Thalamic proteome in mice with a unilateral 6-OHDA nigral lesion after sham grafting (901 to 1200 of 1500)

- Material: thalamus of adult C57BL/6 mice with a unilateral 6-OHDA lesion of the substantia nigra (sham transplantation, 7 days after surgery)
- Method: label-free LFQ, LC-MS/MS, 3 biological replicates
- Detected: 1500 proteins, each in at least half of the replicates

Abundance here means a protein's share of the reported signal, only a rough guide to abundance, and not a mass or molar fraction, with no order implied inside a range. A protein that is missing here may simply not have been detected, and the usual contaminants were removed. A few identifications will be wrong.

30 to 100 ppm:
Abl interactor 2 (Abi2); Complex I assembly factor ACAD9, mitochondrial (Acad9); Acetyl-CoA acetyltransferase, cytosolic (Acat2); Low molecular weight phosphotyrosine protein phosphatase (Acp1); Medium-chain acyl-CoA ligase ACSF2, mitochondrial (Acsf2); Long-chain-fatty-acid--CoA ligase 1 (Acsl1); Adenylosuccinate synthetase isozyme 1 (Adss1); Adenylosuccinate synthetase isozyme 2 (Adss2); Acylglycerol kinase, mitochondrial (Agk); 1-acyl-sn-glycerol-3-phosphate acyltransferase gamma (Agpat3).
Putative adenosylhomocysteinase 3 (Ahcyl2); Activator of 90 kDa heat shock protein ATPase homolog 1 (Ahsa1); Apoptosis-inducing factor 1, mitochondrial (Aifm1); Adenylate kinase 4, mitochondrial (Ak4); Aldehyde dehydrogenase family 3 member A2 (Aldh3a2); Alpha-1,3/1,6-mannosyltransferase ALG2 (Alg2); Ankyrin repeat and sterile alpha motif domain-containing protein 1B (Anks1b); Annexin A7 (Anxa7); AP-1 complex subunit gamma-1 (Ap1g1); AP-3 complex subunit delta-1 (Ap3d1).
AP-3 complex subunit mu-2 (Ap3m2); Amyloid-beta precursor protein (App); ADP-ribosylation factor 4 (Arf4); ADP-ribosylation factor 6 (Arf6); Actin-related protein 2/3 complex subunit 5 (Arpc5); Acid ceramidase (Asah1); Aspartoacylase (Aspa); Argininosuccinate synthase (Ass1); Caytaxin (Atcay); V-type proton ATPase subunit S1 (Atp6ap1).
Ataxin-10 (Atxn10); Bleomycin hydrolase (Blmh); Calcium-binding protein 39 (Cab39); Calcyclin-binding protein (Cacybp); Caprin-1 (Caprin1); Peripheral plasma membrane protein CASK (Cask); Caskin-1 (Caskin1); Chromobox protein homolog 3 (Cbx3); CDP-diacylglycerol--inositol 3-phosphatidyltransferase (Cdipt); Cytoskeleton-associated protein 5 (Ckap5).
Clusterin (Clu); N-acylneuraminate cytidylyltransferase (Cmas); COP9 signalosome complex subunit 2 (Cops2); COP9 signalosome complex subunit 3 (Cops3); COP9 signalosome complex subunit 5 (Cops5); COP9 signalosome complex subunit 7a (Cops7a); COP9 signalosome complex subunit 8 (Cops8); Ubiquinone biosynthesis protein COQ9, mitochondrial (Coq9); Carboxypeptidase E (Cpe); Adapter molecule crk (Crk).
Quinone oxidoreductase (Cryz); Catenin delta-2 (Ctnnd2); Cullin-3 (Cul3); Cullin-5 (Cul5); Cytochrome b5 (Cyb5a); CYFIP-related Rac1 interactor A (Cyria); DNA damage-binding protein 1 (Ddb1); ATP-dependent RNA helicase DDX1 (Ddx1); ATP-dependent RNA helicase DDX3X (Ddx3x/D1Pas1); 2,4-dienoyl-CoA reductase [(3E)-enoyl-CoA-producing], mitochondrial (Decr1).
Dehydrogenase/reductase SDR family member 1 (Dhrs1); Disks large homolog 3 (Dlg3); Dematin (Dmtn); DnaJ homolog subfamily A member 1 (Dnaja1); DnaJ homolog subfamily A member 2 (Dnaja2); Aspartyl aminopeptidase (Dnpep); Dipeptidyl peptidase 3 (Dpp3); Cytoplasmic dynein 1 intermediate chain 1 (Dync1i1); Cytoplasmic dynein 1 intermediate chain 2 (Dync1i2); Cytoplasmic dynein 1 light intermediate chain 2 (Dync1li2).
Elongation factor 1-delta (Eef1d); EH domain-containing protein 1 (Ehd1); Eukaryotic translation initiation factor 2 subunit 1 (Eif2s1); Eukaryotic translation initiation factor 3 subunit A (Eif3a); Eukaryotic translation initiation factor 3 subunit I (Eif3i); Eukaryotic translation initiation factor 4B (Eif4b); ELAV-like protein 2 (Elavl2/Elavl4); Glycerophosphocholine cholinephosphodiesterase ENPP6 (Enpp6); Mammalian ependymin-related protein 1 (Epdr1); Bifunctional glutamate/proline--tRNA ligase (Eprs1).
Epidermal growth factor receptor substrate 15-like 1 (Eps15l1); ERC protein 2 (Erc2); Enhancer of rudimentary homolog (Erh); Erlin-2 (Erlin2); Ermin (Ermn); Electron transfer flavoprotein-ubiquinone oxidoreductase, mitochondrial (Etfdh); Oxaloacetate tautomerase Fahd2a, mitochondrial (Fahd2a); Protein FAM162A (Fam162a); F-box/LRR-repeat protein 16 (Fbxl16); Peptidyl-prolyl cis-trans isomerase FKBP3 (Fkbp3).
Peptidyl-prolyl cis-trans isomerase FKBP4 (Fkbp4); Flotillin-1 (Flot1); Tyrosine-protein kinase Fyn (Fyn); Glucose-6-phosphate 1-dehydrogenase X (G6pdx); Gamma-aminobutyric acid receptor-associated protein-like 2 (Gabarapl2); Gamma-aminobutyric acid type B receptor subunit 1 (Gabbr1); Gamma-aminobutyric acid receptor subunit beta-2 (Gabrb2/Gabrb1); Glycine--tRNA ligase (Gars1); ATPase GET3 (Get3); ARF GTPase-activating protein GIT1 (Git1).
Glycerol kinase (Gk); Golgi apparatus protein 1 (Glg1); Lactoylglutathione lyase (Glo1); Glutaredoxin-1 (Glrx); Glutaredoxin-3 (Glrx3); GMP synthase [glutamine-hydrolyzing] (Gmps); Guanine nucleotide-binding protein subunit alpha-11 (Gna11); Guanine nucleotide-binding protein G(I)/G(S)/G(O) subunit gamma-4 (Gng4); Metabotropic glycine receptor (Gpr158); COP9 signalosome complex subunit 1 (Gps1).
Glutathione peroxidase 1 (Gpx1); Metabotropic glutamate receptor 1 (Grm1); Metabotropic glutamate receptor 3 (Grm3); Maleylacetoacetate isomerase (Gstz1); Guanylate cyclase soluble subunit beta-1 (Gucy1b1); Histone H1.0 (H1-0); Hydroxyacyl-coenzyme A dehydrogenase, mitochondrial (Hadh); Hyaluronan and proteoglycan link protein 1 (Hapln1); Hyaluronan and proteoglycan link protein 4 (Hapln4); Potassium/sodium hyperpolarization-activated cyclic nucleotide-gated channel 2 (Hcn2).
Hepatocyte growth factor-regulated tyrosine kinase substrate (Hgs); 3-hydroxyisobutyryl-CoA hydrolase, mitochondrial (Hibch); Adenosine 5'-monophosphoramidase HINT3 (Hint3); Heme oxygenase 2 (Hmox2); Heterogeneous nuclear ribonucleoprotein A/B (Hnrnpab); Heterogeneous nuclear ribonucleoprotein M (Hnrnpm); Heterogeneous nuclear ribonucleoprotein U-like protein 2 (Hnrnpul2); Homer protein homolog 1 (Homer1); Hippocalcin-like protein 1 (Hpcal1); Interleukin enhancer-binding factor 2 (Ilf2).
Inositol polyphosphate 1-phosphatase (Inpp1); Inositol polyphosphate-4-phosphatase type I A (Inpp4a); Isochorismatase domain-containing protein 2A (Isoc2a); Junctional adhesion molecule C (Jam3); Kelch repeat and BTB domain-containing protein 11 (Kbtbd11); BTB/POZ domain-containing protein KCTD12 (Kctd12); Uncharacterized protein KIAA0513 (Kiaa0513); Kinesin-like protein KIF1A (Kif1a); Kinesin heavy chain isoform 5C (Kif5c); Kinesin light chain 2 (Klc2).
Leucine-rich repeat LGI family member 3 (Lgi3); Lamin-B1 (Lmnb1); Lamin-B2 (Lmnb2); Lon protease homolog, mitochondrial (Lonp1); Acyl-protein thioesterase 2 (Lypla2); Protein MAL2 (Mal2); Dual specificity mitogen-activated protein kinase kinase 4 (Map2k4); Microtubule-associated protein RP/EB family member 1 (Mapre1); Methylcrotonoyl-CoA carboxylase beta chain, mitochondrial (Mccc2); Calcium uniporter protein, mitochondrial (Mcu).
NADP-dependent malic enzyme, mitochondrial (Me3); Mitochondrial fission factor (Mff); Mitofusin-2 (Mfn2); MICOS complex subunit MIC13 (Micos13); Moesin (Msn); NADH-ubiquinone oxidoreductase chain 2 (mt-Nd2); Mitochondrial amidoxime reducing component 2 (Mtarc2); Myelin expression factor 2 (Myef2); Unconventional myosin-XVIIIa (Myo18a); Nucleosome assembly protein 1-like 4 (Nap1l4).
Neurobeachin (Nbea); Neurocan core protein (Ncan); Neuronal calcium sensor 1 (Ncs1); NADH dehydrogenase [ubiquinone] 1 beta subcomplex subunit 3 (Ndufb3); LIM zinc-binding domain-containing Nebulette (Nebl); Na(+)/H(+) exchange regulatory cofactor NHE-RF1 (Nherf1); Neurexin-1 (Nrxn1); 5'-nucleotidase domain-containing protein 3 (Nt5dc3); Nuclear transport factor 2 (Nutf2); OCIA domain-containing protein 1 (Ociad1).
Proliferation-associated protein 2G4 (Pa2g4); Phosphofurin acidic cluster sorting protein 1 (Pacs1); Bifunctional phosphoribosylaminoimidazole carboxylase/phosphoribosylaminoimidazole succinocarboxamide synthetase (Paics); Serine/threonine-protein kinase PAK 3 (Pak3); PALM2-AKAP2 fusion protein (Pakap); Propionyl-CoA carboxylase beta chain, mitochondrial (Pccb); Dual specificity calcium/calmodulin-dependent 3',5'-cyclic nucleotide phosphodiesterase 1A (Pde1a); Peflin (Pef1); 6-phosphogluconolactonase (Pgls); 14 kDa phosphohistidine phosphatase (Phpt1).
Phytanoyl-CoA hydroxylase-interacting protein (Phyhip); Phosphatidylinositol-binding clathrin assembly protein (Picalm); Phosphatidylinositol 5-phosphate 4-kinase type-2 alpha (Pip4k2a); Phosphatidylinositol 4-phosphate 5-kinase type-1 gamma (Pip5k1c); Phospholipid phosphatase 3 (Plpp3); Purine nucleoside phosphorylase (Pnp); Liprin-alpha-3 (Ppfia3); Protein phosphatase 1E (Ppm1e); Protein phosphatase methylesterase 1 (Ppme1); Protein phosphatase 1 regulatory subunit 14A (Ppp1r14a).
Palmitoyl-protein thioesterase 1 (Ppt1); PRA1 family protein 2 (Praf2); Prolyl endopeptidase-like (Prepl); PC4 and SFRS1-interacting protein (Psip1); Proteasome subunit alpha type-1 (Psma1); Proteasome subunit alpha type-3 (Psma3); Proteasome subunit beta type-2 (Psmb2); Proteasome subunit beta type-4 (Psmb4); Proteasome subunit beta type-6 (Psmb6); Proteasome subunit beta type-7 (Psmb7).
26S proteasome regulatory subunit 4 (Psmc1); 26S proteasome regulatory subunit 10B (Psmc6); 26S proteasome non-ATPase regulatory subunit 1 (Psmd1); 26S proteasome non-ATPase regulatory subunit 11 (Psmd11); 26S proteasome non-ATPase regulatory subunit 13 (Psmd13); 26S proteasome non-ATPase regulatory subunit 5 (Psmd5); 26S proteasome non-ATPase regulatory subunit 7 (Psmd7); Tyrosine-protein phosphatase non-receptor type 11 (Ptpn11); Ras-related protein Rab-21 (Rab21); Ras-related protein Rab-35 (Rab35).
Ras-related protein Rab-3B (Rab3b); Ras-related protein Rap-2a (Rap2a); RNA-binding motif protein, X chromosome (Rbmx/Rbmxl1); Radixin (Rdx); Regulator of G-protein signaling 7 (Rgs7); Mitochondrial Rho GTPase 1 (Rhot1); Ribonuclease inhibitor (Rnh1); Aminopeptidase B (Rnpep); Rho-associated protein kinase 2 (Rock2); Large ribosomal subunit protein uL1 (Rpl10a).
Large ribosomal subunit protein uL5 (Rpl11); Large ribosomal subunit protein eL13 (Rpl13); Large ribosomal subunit protein eL30 (Rpl30); Large ribosomal subunit protein uL4 (Rpl4); Large ribosomal subunit protein uL30 (Rpl7); Large ribosomal subunit protein uL6 (Rpl9); Small ribosomal subunit protein eS10 (Rps10); Small ribosomal subunit protein eS12 (Rps12); Small ribosomal subunit protein uS8 (Rps15a); Small ribosomal subunit protein uS9 (Rps16).
Small ribosomal subunit protein eS17 (Rps17); Small ribosomal subunit protein eS19 (Rps19); Small ribosomal subunit protein uS7 (Rps5); Small ribosomal subunit protein eS7 (Rps7); Small ribosomal subunit protein uS4 (Rps9); Phosphatidylinositol-3-phosphatase SAC1 (Sacm1l); Myotubularin-related protein 5 (Sbf1); Saccharopine dehydrogenase-like oxidoreductase (Sccpdh); Sodium channel regulatory subunit beta-2 (Scn2b); Sodium channel protein type 3 subunit alpha (Scn3a).
Sterol carrier protein 2 (Scp2); Succinate dehydrogenase cytochrome b560 subunit, mitochondrial (Sdhc); Protein SEC13 homolog (Sec13); Protein transport protein Sec31A (Sec31a); SERPINE1 mRNA-binding protein 1 (Serbp1); Alpha-1-antitrypsin 1-4 (Serpina1d); SH3 domain-binding glutamic acid-rich-like protein 2 (Sh3bgrl2); Endophilin-A3 (Sh3gl3); SH3 and multiple ankyrin repeat domains protein 3 (Shank3); Sickle tail protein (Skt).
Monocarboxylate transporter 1 (Slc16a1); Mitochondrial adenyl nucleotide antiporter SLC25A23 (Slc25a23); Sodium-driven chloride bicarbonate exchanger (Slc4a10); Sodium- and chloride-dependent glycine transporter 1 (Slc6a9); Large neutral amino acids transporter small subunit 1 (Slc7a5); Stromal membrane-associated protein 1 (Smap1); Syntaphilin (Snph); Small nuclear ribonucleoprotein Sm D3 (Snrpd3); Sorting nexin-1 (Snx1); Sorting nexin-3 (Snx3).
Spectrin beta chain, erythrocytic (Sptb); Sorcin (Sri); Spermidine synthase (Srm); Serine racemase (Srr); Serine/arginine-rich splicing factor 1 (Srsf1); Signal transducing adapter molecule 1 (Stam); Serine/threonine-protein kinase 24 (Stk24/Stk26/Stk25); STE20/SPS1-related proline-alanine-rich protein kinase (Stk39); Serine-threonine kinase receptor-associated protein (Strap); Syntaxin-12 (Stx12).
Syntaxin-7 (Stx7); Syntaxin-binding protein 5 (Stxbp5); Succinate--CoA ligase [GDP-forming] subunit beta, mitochondrial (Suclg2); Protein SGT1 homolog (Sugt1); Sulfotransferase 4A1 (Sult4a1); Nesprin-1 (Syne1); Synaptotagmin-7 (Syt7); TBC1 domain family member 24 (Tbc1d24); Transmembrane emp24 domain-containing protein 9 (Tmed9); Cell cycle control protein 50A (Tmem30a).
Mitochondrial import receptor subunit TOM22 homolog (Tomm22); Tumor protein D52 (Tpd52); Tumor protein D54 (Tpd52l2); Tripeptidyl-peptidase 2 (Tpp2); Tumor protein p63-regulated gene 1-like protein (Tprg1l); Tripartite motif-containing protein 2 (Trim2); Elongation factor Ts, mitochondrial (Tsfm); Twinfilin-1 (Twf1); Thioredoxin domain-containing protein 17 (Txndc17); Thioredoxin reductase 1, cytoplasmic (Txnrd1).
NEDD8-conjugating enzyme Ubc12 (Ube2m); Ubiquitin carboxyl-terminal hydrolase 14 (Usp14); Vesicle-associated membrane protein-associated protein B (Vapb); Prefoldin subunit 3 (Vbp1); Vacuolar protein sorting-associated protein VTA1 homolog (Vta1); Actin-binding protein WASF1 (Wasf1); WD repeat-containing protein 37 (Wdr37); Exportin-7 (Xpo7); Y-box-binding protein 1 (Ybx1); Synaptobrevin homolog YKT6 (Ykt6).